mRpL2 (Mitochondrial ribosomal protein L2) in Drosophila melanogaster [Q9VTF8]

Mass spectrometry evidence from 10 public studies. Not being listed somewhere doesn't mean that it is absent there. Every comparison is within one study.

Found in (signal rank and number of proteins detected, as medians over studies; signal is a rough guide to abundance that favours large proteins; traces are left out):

- flight muscle; rank 1100 of 2200 (1 study)
- embryo; rank 960 of 1600 (1 study)
- whole body; rank 2000 of 4900 (2 studies, 1700 to 2200)
- larva; rank 2200 of 5100 (2 studies, 1500 to 2900)
- testis; rank 2400 of 5700 (1 study)
- head; rank 3000 of 5800 (2 studies, 2700 to 3300)
- prepupa; rank 3500 of 6900 (1 study)

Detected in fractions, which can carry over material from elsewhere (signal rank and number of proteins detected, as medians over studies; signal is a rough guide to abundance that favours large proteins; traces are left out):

- L2-4 cells, chromatin; rank 900 of 3400 (1 study)

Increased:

- heterozygous atg2 mutation vs mtDNA mutator alone [whole third instar Drosophila melanogaster larvae]: 5x (n=4)
- heterozygous dilp1 mutation vs mtDNA mutator alone [whole third instar Drosophila melanogaster larvae]: 2.7x (n=4)

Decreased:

- POLγ exonuclease-deficient mtDNA mutator vs tamas wild-type control [whole third instar Drosophila melanogaster larvae]: 3.2x (n=4)

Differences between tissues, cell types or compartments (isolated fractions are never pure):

- jump muscle vs flight muscle [Drosophila melanogaster]: 4.3x lower (n=2)